Title: methylmalonate-semialdehyde dehydrogenase [acylating], mitochondrial-like (XP_017264768.1), Kryptolebias marmoratus

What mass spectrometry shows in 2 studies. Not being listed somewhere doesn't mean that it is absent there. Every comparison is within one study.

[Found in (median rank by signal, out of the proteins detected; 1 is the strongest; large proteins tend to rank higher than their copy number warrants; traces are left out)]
- liver — rank 58 of 800 (1 study)
- brain — rank 420 of 810 (1 study)
- forebrain — rank 750 of 1200 (1 study)